Mus musculus Mtmr11 (Myotubularin-related protein 11) [Q3V1L6]

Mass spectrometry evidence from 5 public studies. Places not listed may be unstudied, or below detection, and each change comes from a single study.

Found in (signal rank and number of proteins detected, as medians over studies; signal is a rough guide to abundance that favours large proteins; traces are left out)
  RAW264.7 cells (Mus musculus with Streptococcus suis) | rank 530 of 2800 (1 study)
  NSC-34 cells | rank 3600 of 6300 (1 study)
  N9 microglia | rank 4000 of 6300 (1 study)
  cortical astrocytes | rank 4300 of 6500 (1 study)
  glomeruli | rank 6100 of 9700 (1 study)
  kidney | rank 7000 of 11000 (1 study)

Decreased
  EpCAM+ colonic epithelial cells sorted from distal colon of C57BL/6 mice; wild-type C. rodentium-attached cells (6 dpi) vs uninfected: 2.1× (n=3)
  EpCAM+ colonic epithelial cells sorted from distal colon of C57BL/6 mice; CRM12 C. rodentium-attached cells (6 dpi) vs uninfected: 2.2× (n=3)